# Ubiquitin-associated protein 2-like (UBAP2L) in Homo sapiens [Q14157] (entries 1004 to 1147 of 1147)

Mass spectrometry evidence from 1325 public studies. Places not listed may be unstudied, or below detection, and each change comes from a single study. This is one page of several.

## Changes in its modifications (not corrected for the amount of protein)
* S317 phosphorylation (Q14157): human PANC-1 pancreatic carcinoma cells; vvDD-IL2 vaccinia virus infection vs mock: 1.5× higher (n=4)
* S356 phosphorylation (Q14157): human HaCaT cells; 10% serum (10 min) vs untreated: 14× lower (n=4)
* S356 phosphorylation (Q14157): human pancreatic ductal adenocarcinoma cells; copanlisib (24 h) vs vehicle control (24 h): 1.9× higher (n=3)
* S356 phosphorylation (Q14157): human pancreatic ductal adenocarcinoma cells; copanlisib plus subasumstat (24 h) vs vehicle control (24 h): 2× higher (n=3)
* S356 phosphorylation (Q14157): human retinal pigment epithelial cells; USP7 inhibitor (2 h) vs untreated: 1.4× lower (n=3)
* S356 phosphorylation (Q14157): human retinal pigment epithelial cells; okadaic acid vs untreated: 4× higher (n=3)
* S360 phosphorylation (Q14157): human DLD-1 cells; 10% serum (10 min) vs untreated: 39× lower (n=4)
* S360 phosphorylation (Q14157): human pancreatic ductal adenocarcinoma cells; copanlisib (24 h) vs vehicle control (24 h): 3.4× higher (n=3)
* S360 phosphorylation (Q14157): human pancreatic ductal adenocarcinoma cells; copanlisib plus subasumstat (24 h) vs vehicle control (24 h): 3.5× higher (n=3)
* S360 phosphorylation (Q14157): human retinal pigment epithelial cells; okadaic acid vs untreated: 3.9× higher (n=3)
* S412 phosphorylation (Q14157): human retinal pigment epithelial cells; okadaic acid vs untreated: 2.9× higher (n=3)
* S416 phosphorylation (Q14157): human 5637 bladder cancer cells; hypoxia and glucose deprivation vs normoxia and glucose-replete: 3.1× lower (n=3)
* S416 phosphorylation (Q14157): human A549 cells; HBSS starvation (1 h) vs fed DMEM: 2.3× lower (n=6)
* S416 phosphorylation (Q14157): human BL-2 Burkitt lymphoma cells; 30 min anti-IgM stimulation vs unstimulated, both with DMSO solvent: 2× lower (n=2)
* S416 phosphorylation (Q14157): human HCT116 cells; Salmonella infection (30 min) vs uninfected: 2× lower (n=3)
* S416 phosphorylation (Q14157): human HCT116 cells; Salmonella infection (2 h) vs uninfected: 2× lower (n=3)
* S416 phosphorylation (Q14157): human MIA PaCa-2 pancreatic cancer cells; MRTX1257 (24 h) vs DMSO: 1.8× lower (n=4)
* S416 phosphorylation (Q14157): human ML-1 cells; 10% serum (10 min) vs untreated: 1.7× higher (n=4)
* S416 phosphorylation (Q14157): human PANC-1 pancreatic carcinoma cells; vvDD-IL2 vaccinia virus infection vs mock: 2.1× lower (n=4)
* S416 phosphorylation (Q14157): human retinal pigment epithelial cells; okadaic acid vs untreated: 2.9× higher (n=3)
* S416 phosphorylation (Q14157): human RPE1 epithelial cells; DYRK1B-SFB overexpression (doxycycline, 36 h) vs DYRK1B control line: 3.4× lower (n=2)
* S416 phosphorylation (Q14157): human skin-derived mast cells cultured from skin; SCF (30 min) vs untreated: quantified only in SCF 30 min (n=3)
* S416 phosphorylation (Q14157): human skin-derived mast cells cultured from foreskin tissue; SCF (30 min) vs untreated: quantified only in SCF 30 min (n=3)
* S416 phosphorylation (Q14157): human pluripotent stem cells differentiating into cerebral organoids; 4 days vs 0 min of differentiation: 1.8× lower (n=4)
* S416 phosphorylation (Q14157): human pluripotent stem cells differentiating into cerebral organoids; 8 days vs 0 min of differentiation: 1.7× lower (n=4)
* S416 phosphorylation (Q14157): human SW-480 colorectal adenocarcinoma cells; LB-100 (4 µM, 12 h) vs untreated: 2.3× higher (n=4)
* S416 phosphorylation (Q14157): human SW837 colorectal cancer cells; MRTX1257 (72 h) vs DMSO: 1.6× lower (n=4)
* S416 phosphorylation (Q14157): human T24 bladder cancer cells; hypoxia and glucose deprivation vs normoxia and glucose-replete: 2.1× lower (n=3)
* S416 phosphorylation (Q14157): human U251 glioblastoma cells; 10 µM ALGERNON (72 h) vs untreated: 1.8× higher (n=4)
* S416 phosphorylation (Q14157): human U2OS osteosarcoma cells; ionizing irradiation vs untreated, urea lysis: 2× lower (n=3)
* S416 phosphorylation (Q14157): human U2OS osteosarcoma cells; ionizing irradiation vs untreated, RNA-Bee lysis: 1.8× lower (n=3)
* S43 phosphorylation (Q14157): human retinal pigment epithelial cells; okadaic acid vs untreated: 2.5× higher (n=3)
* S439 phosphorylation (Q14157): human 5637 bladder cancer cells; hypoxia and glucose deprivation vs normoxia and glucose-replete: quantified only in 5637 normoxia (n=3)
* S439 phosphorylation (Q14157): human 59M ovarian cancer cells; CT45 siRNA vs control siRNA, carboplatin: 1.7× higher (n=4)
* S439 phosphorylation (Q14157): human DLD-1 cells; 10% serum (10 min) vs untreated: 1.8× higher (n=4)
* S439 phosphorylation (Q14157): FACS-sorted erythroid cells from in vitro differentiation of human CD34+ hematopoietic stem and progenitor cells; orthochromatic stage vs polychromatophilic stage: 3.6× lower (n=4)
* S439 phosphorylation (Q14157): human foreskin fibroblast HFF-1 cells; monkeypox virus infection (12 h) vs mock: 2× lower (n=5)
* S439 phosphorylation (Q14157): human foreskin fibroblast HFF-1 cells; monkeypox virus infection (24 h) vs mock: 1.7× lower (n=5)
* S439 phosphorylation (Q14157): human OVCAR5 ovarian cancer cells; cisplatin for 24 h vs untreated, V5 control cells: 1.9× higher (n=4)
* S439 phosphorylation (Q14157): human OVCAR5 ovarian cancer cells; cisplatin for 24 h vs untreated, V5-CT45 cells: 2.9× higher (n=4)
* S439 phosphorylation (Q14157): human PANC-1 pancreatic carcinoma cells; vvDD-IL2 vaccinia virus infection vs mock: 1.5× lower (n=4)
* S439 phosphorylation (Q14157): human pluripotent stem cells differentiating into cerebral organoids; 4 days vs 0 min of differentiation: 1.4× lower (n=4)
* S439 phosphorylation (Q14157): human pluripotent stem cells differentiating into cerebral organoids; 8 days vs 0 min of differentiation: 1.4× lower (n=4)
* S439 phosphorylation (Q14157): human U251 glioblastoma cells; 10 µM ALGERNON (72 h) vs untreated: 1.9× higher (n=4)
* S439 phosphorylation (Q14157): orthotopic xenograft tumours of human HPAF-II pancreatic cancer cells in NSG mice; ETC-159 (56 h) vs vehicle: 2.7× lower (n=5)
* S445 phosphorylation (Q14157): human PANC-1 pancreatic carcinoma cells; vvDD-IL2 vaccinia virus infection vs mock: 1.6× higher (n=4)
* S453 phosphorylation (Q14157): human A549-ACE2 cells; SARS-CoV-2 infection (24 h) vs mock: 1.9× lower (n=3)
* S453 phosphorylation (Q14157): washed blood platelets from healthy adult volunteers; CRP-XL (10 µg/ml, 5 min) vs resting: 1.4× higher (n=5)
* S453 phosphorylation (Q14157): human HaCaT cells; 10% serum (10 min) vs untreated: 160× higher (n=4)
* S453 phosphorylation (Q14157): human MIA PaCa-2 pancreatic cancer cells; MRTX1257 (24 h) vs DMSO: 1.3× lower (n=4)
* S453 phosphorylation (Q14157): human MIA PaCa-2 cells; 10% serum (10 min) vs untreated: 230× higher (n=4)
* S453 phosphorylation (Q14157): human OVCAR5 ovarian cancer cells; cisplatin for 24 h vs untreated, V5-CT45 cells: 3.5× higher (n=4)
* S453 phosphorylation (Q14157): human U251 glioblastoma cells; 10 µM ALGERNON (72 h) vs untreated: 2.6× higher (n=4)
* S454 phosphorylation (Q14157): human 5637 bladder cancer cells; hypoxia and glucose deprivation vs normoxia and glucose-replete: quantified only in 5637 normoxia (n=3)
* S454 phosphorylation (Q14157): human Jurkat T cells; activation for 6 h vs unstimulated: 1.6× higher (n=3)
* S454 phosphorylation (Q14157): human Jurkat T cells; activation for 18 h vs unstimulated: 1.6× higher (n=3)
* S454 phosphorylation (Q14157): human OE19 oesophageal adenocarcinoma cells; lapatinib (24 h) vs DMSO: 1.8× lower (n=3)
* S454 phosphorylation (Q14157): human PANC-1 pancreatic carcinoma cells; vvDD-IL2 vaccinia virus infection vs mock: 1.4× lower (n=4)
* S454 phosphorylation (Q14157): human RPE1 epithelial cells; DYRK1B-SFB overexpression (doxycycline, 36 h) vs DYRK1B control line: 1.3× higher (n=2)
* S454 phosphorylation (Q14157): human RPE-1 retinal pigment epithelial cells; DYRK1A(WT)-SFB overexpression vs parental: 1.4× higher (n=4)
* S454 phosphorylation (Q14157): human RPE-1 retinal pigment epithelial cells; kinase-dead DYRK1A(K188R)-SFB vs wild-type DYRK1A-SFB overexpression: 1.4× lower (n=4)
* S454 phosphorylation (Q14157): differentiated human SGBS adipocytes at day 12 vs human SGBS preadipocytes; differentiated adipocytes (solvent) vs preadipocytes: 2.3× lower (n=4)
* S458 phosphorylation (Q14157): differentiated human SGBS adipocytes at day 12; 2 µM rosiglitazone vs solvent control: 1.6× lower (n=4)
* S458 phosphorylation (Q14157): differentiated human SGBS adipocytes at day 12 vs human SGBS preadipocytes; differentiated adipocytes (solvent) vs preadipocytes: 2.7× lower (n=4)
* S467 phosphorylation (Q14157): human 5637 bladder cancer cells; hypoxia and glucose deprivation vs normoxia and glucose-replete: 1.8× lower (n=3)
* S467 phosphorylation (Q14157): FACS-sorted erythroid cells from in vitro differentiation of human CD34+ hematopoietic stem and progenitor cells; orthochromatic stage vs polychromatophilic stage: 6.2× lower (n=4)
* S467 phosphorylation (Q14157): human OVCAR5 ovarian cancer cells; cisplatin for 24 h vs untreated, V5 control cells: 5.8× higher (n=4)
* S467 phosphorylation (Q14157): human OVCAR5 ovarian cancer cells; cisplatin for 24 h vs untreated, V5-CT45 cells: 2.8× higher (n=4)
* S467 phosphorylation (Q14157): human retinal pigment epithelial cells; okadaic acid vs untreated: 1.6× lower (n=3)
* S470 phosphorylation (Q14157): human RPE-1 retinal pigment epithelial cells; DYRK1A(WT)-SFB overexpression vs parental: 1.6× lower (n=4)
* S470 phosphorylation (Q14157): human RPE-1 retinal pigment epithelial cells; kinase-dead DYRK1A(K188R)-SFB vs wild-type DYRK1A-SFB overexpression: 1.7× higher (n=4)
* S471 phosphorylation (Q14157): human PANC-1 pancreatic carcinoma cells; vvDD-IL2 vaccinia virus infection vs mock: 1.4× lower (n=4)
* S477 phosphorylation (Q14157): human 5637 bladder cancer cells; hypoxia and glucose deprivation vs normoxia and glucose-replete: 3× lower (n=3)
* S477 phosphorylation (Q14157): human A549-ACE2 cells; SARS-CoV-2 infection (24 h) vs mock: 2.9× lower (n=3)
* S477 phosphorylation (Q14157): human MIA PaCa-2 cells; 10% serum (10 min) vs untreated: 190× lower (n=4)
* S477 phosphorylation (Q14157): human OVCAR5 ovarian cancer cells; cisplatin for 24 h vs untreated, V5-CT45 cells: 2.9× higher (n=4)
* S477 phosphorylation (Q14157): human PANC-1 pancreatic carcinoma cells; vvDD-IL2 vaccinia virus infection vs mock: 1.4× lower (n=4)
* S477 phosphorylation (Q14157): human pancreatic ductal adenocarcinoma cells; copanlisib plus subasumstat (24 h) vs vehicle control (24 h): 1.9× lower (n=3)
* S477 phosphorylation (Q14157): human T24 bladder cancer cells; hypoxia and glucose deprivation vs normoxia and glucose-replete: 1.8× lower (n=3)
* S493 phosphorylation (Q14157): human 59M ovarian cancer cells; CT45 siRNA vs control siRNA, untreated: 2.2× lower (n=4)
* S493 phosphorylation (Q14157): human BL-2 Burkitt lymphoma cells; 30 min anti-IgM stimulation vs unstimulated, both with DMSO solvent: 2.6× higher (n=2)
* S493 phosphorylation (Q14157): human Jurkat T cells; activation for 18 h vs unstimulated: 8.5× higher (n=3)
* S604 phosphorylation (Q14157): human retinal pigment epithelial cells; okadaic acid vs untreated: 2.3× higher (n=3)
* S604 phosphorylation (Q14157): differentiated human SGBS adipocytes at day 12; 2 µM rosiglitazone vs solvent control: 1.6× lower (n=4)
* S604 phosphorylation (Q14157): differentiated human SGBS adipocytes at day 12 vs human SGBS preadipocytes; differentiated adipocytes (solvent) vs preadipocytes: 3.4× lower (n=4)
* S604 phosphorylation (Q14157): human U2OS cells; longdaysin (10 µM, 48 h) vs DMSO: 1.4× higher (n=3)
* S605 phosphorylation (Q14157): human Jurkat T cells; activation for 6 h vs unstimulated: 1.8× lower (n=3)
* S605 phosphorylation (Q14157): human OVCAR5 ovarian cancer cells; cisplatin for 24 h vs untreated, V5 control cells: 2× higher (n=4)
* S605 phosphorylation (Q14157): human OVCAR5 ovarian cancer cells; cisplatin for 24 h vs untreated, V5-CT45 cells: 3.4× higher (n=4)
* S605 phosphorylation (Q14157): human retinal pigment epithelial cells; okadaic acid vs untreated: 1.7× higher (n=3)
* S605 phosphorylation (Q14157): human SH-SY5Y neuroblastoma cells, serum-starved for 4 h; insulin (10 nM, 15 min) vs unstimulated: 2× lower (n=5)
* S608 phosphorylation (Q14157): human 59M ovarian cancer cells; CT45 siRNA vs control siRNA, carboplatin: 3.8× higher (n=4)
* S608 phosphorylation (Q14157): human HCT116 cells; Salmonella infection (30 min) vs uninfected: 1.9× lower (n=3)
* S608 phosphorylation (Q14157): human MIA PaCa-2 pancreatic cancer cells; MRTX1257 (24 h) vs DMSO: 1.4× lower (n=4)
* S608 phosphorylation (Q14157): human RPE1 epithelial cells; DYRK1B-SFB overexpression (doxycycline, 36 h) vs DYRK1B control line: 1.4× lower (n=2)
* S608 phosphorylation (Q14157): human pluripotent stem cells differentiating into cerebral organoids; 4 days vs 0 min of differentiation: 1.6× lower (n=4)
* S608 phosphorylation (Q14157): human pluripotent stem cells differentiating into cerebral organoids; 8 days vs 0 min of differentiation: 1.7× lower (n=4)
* S609 phosphorylation (Q14157): human 5637 bladder cancer cells; hypoxia and glucose deprivation vs normoxia and glucose-replete: 1.5× lower (n=3)
* S609 phosphorylation (Q14157): human MCF7 breast cancer cells; long-term estrogen-deprived (LTED) vs parental, both serum-starved and unstimulated: 2.8× lower (n=3)
* S609 phosphorylation (Q14157): human MDA-MB-231 breast cancer cells; 500 nM HSND80 (24 h) vs DMSO: 1.8× lower (n=4)
* S609 phosphorylation (Q14157): human MIA PaCa-2 pancreatic cancer cells; MRTX1257 (24 h) vs DMSO: 1.7× lower (n=4)
* S609 phosphorylation (Q14157): human OVCAR5 ovarian cancer cells; cisplatin for 24 h vs untreated, V5 control cells: 5× higher (n=4)
* S609 phosphorylation (Q14157): human OVCAR5 ovarian cancer cells; cisplatin for 24 h vs untreated, V5-CT45 cells: 2.9× higher (n=4)
* S609 phosphorylation (Q14157): human PANC-1 pancreatic carcinoma cells; vvDD-IL2 vaccinia virus infection vs mock: 1.3× lower (n=4)
* S609 phosphorylation (Q14157): human retinal pigment epithelial cells; okadaic acid vs untreated: 1.4× lower (n=3)
* S609 phosphorylation (Q14157): differentiated human SGBS adipocytes at day 12; 2 µM rosiglitazone vs solvent control: 2.6× higher (n=4)
* S609 phosphorylation (Q14157): differentiated human SGBS adipocytes at day 12 vs human SGBS preadipocytes; differentiated adipocytes (solvent) vs preadipocytes: 7.3× lower (n=4)
* S609 phosphorylation (Q14157): human pluripotent stem cells differentiating into cerebral organoids; 4 days vs 0 min of differentiation: 1.5× lower (n=4)
* S609 phosphorylation (Q14157): human pluripotent stem cells differentiating into cerebral organoids; 8 days vs 0 min of differentiation: 1.6× lower (n=4)
* S609 phosphorylation (Q14157): orthotopic xenograft tumours of human HPAF-II pancreatic cancer cells in NSG mice; ETC-159 (56 h) vs vehicle: 2.2× lower (n=5)
* S634 phosphorylation (Q14157): human BT-474 cells; 10% serum (10 min) vs untreated: 2.7× lower (n=4)
* S852 phosphorylation (Q14157): human cardiac myocytes (HCM) in culture; 10% serum (10 min) vs untreated: 2.1× lower (n=4)
* S852 phosphorylation (Q14157): human retinal pigment epithelial cells; okadaic acid vs untreated: 3.7× higher (n=3)
* S859 phosphorylation (Q14157): human Jurkat T cells; activation for 18 h vs unstimulated: 2.3× lower (n=3)
* S859 phosphorylation (Q14157): human MIA PaCa-2 pancreatic cancer cells; MRTX1257 (24 h) vs DMSO: 2.8× higher (n=4)
* S859 phosphorylation (Q14157): human ML-1 cells; 10% serum (10 min) vs untreated: 57× higher (n=4)
* S95 phosphorylation (Q14157): human ML-1 cells; 10% serum (10 min) vs untreated: 23× lower (n=4)
* S992 phosphorylation (Q14157): human BL-2 Burkitt lymphoma cells; 30 min anti-IgM stimulation vs unstimulated, both with DMSO solvent: 2.2× lower (n=2)
* S992 phosphorylation (Q14157): human PANC-1 pancreatic carcinoma cells; vvDD-IL2 vaccinia virus infection vs mock: 1.9× higher (n=4)
* S992 phosphorylation (Q14157): human retinal pigment epithelial cells; USP7 inhibitor (2 h) vs untreated: 1.7× higher (n=3)
* S992 phosphorylation (Q14157): human retinal pigment epithelial cells; USP7 inhibitor (4 h) vs untreated: 2× higher (n=2)
* S992 phosphorylation (Q14157): human retinal pigment epithelial cells; okadaic acid vs untreated: 1.6× higher (n=3)
* S992 phosphorylation (Q14157): human RPE-1 retinal pigment epithelial cells; kinase-dead DYRK1A(K188R)-SFB vs wild-type DYRK1A-SFB overexpression: 1.4× lower (n=4)
* T425 phosphorylation (Q14157): human BL-2 Burkitt lymphoma cells; 30 min anti-IgM stimulation vs unstimulated, both with DMSO solvent: 1.5× lower (n=2)
* T425 phosphorylation (Q14157): human cardiac myocytes (HCM) in culture; 10% serum (10 min) vs untreated: 2.5× lower (n=4)
* T425 phosphorylation (Q14157): human HaCaT cells; 10% serum (10 min) vs untreated: 1.7× lower (n=4)
* T425 phosphorylation (Q14157): human HCT116 cells; Salmonella infection (30 min) vs uninfected: 2.8× higher (n=3)
* T425 phosphorylation (Q14157): human HCT116 cells; Salmonella infection (2 h) vs uninfected: 2.6× higher (n=3)
* T425 phosphorylation (Q14157): human ML-1 cells; 10% serum (10 min) vs untreated: 1.9× lower (n=4)
* T425 phosphorylation (Q14157): human PANC-1 pancreatic carcinoma cells; vvDD-IL2 vaccinia virus infection vs mock: 1.4× lower (n=4)
* T844 phosphorylation (Q14157): human BT-474 cells; 10% serum (10 min) vs untreated: 4.4× higher (n=4)
* T844 phosphorylation (Q14157): human cardiac myocytes (HCM) in culture; 10% serum (10 min) vs untreated: 4.1× higher (n=4)
* T844 phosphorylation (Q14157): human DLD-1 cells; 10% serum (10 min) vs untreated: 6.5× higher (n=4)
* T844 phosphorylation (Q14157): human HaCaT cells; 10% serum (10 min) vs untreated: 17× higher (n=4)
* T844 phosphorylation (Q14157): human ML-1 cells; 10% serum (10 min) vs untreated: 92× higher (n=4)
* T844 phosphorylation (Q14157): human WM239a melanoma cells stably expressing BRAF V600E; trametinib (1 µM, 2 h) vs DMSO: 7.4× lower (n=4)
* T863 phosphorylation (Q14157): human BT-474 cells; 10% serum (10 min) vs untreated: 3.5× higher (n=4)
* T863 phosphorylation (Q14157): human cardiac myocytes (HCM) in culture; 10% serum (10 min) vs untreated: 4.3× higher (n=4)
* T93 phosphorylation (Q14157): human retinal pigment epithelial cells; okadaic acid vs untreated: 2.4× higher (n=3)
* Y602 phosphorylation (Q14157): human RPE-1 retinal pigment epithelial cells; DYRK1A(WT)-SFB overexpression vs parental: 1.3× higher (n=4)
* Y602 phosphorylation (Q14157): human RPE-1 retinal pigment epithelial cells; kinase-dead DYRK1A(K188R)-SFB vs wild-type DYRK1A-SFB overexpression: 1.6× lower (n=4)
* Y602 and/or S608 and/or S609 phosphorylation (Q14157): human U2OS cells; longdaysin (10 µM, 48 h) vs DMSO: 1.8× higher (n=3)
* Y858 phosphorylation (Q14157): human BL-2 Burkitt lymphoma cells; 30 min anti-IgM stimulation vs unstimulated, both with DMSO solvent: 2.8× higher (n=2)
* Y858 phosphorylation (Q14157): human retinal pigment epithelial cells; okadaic acid vs untreated: 3.2× higher (n=3)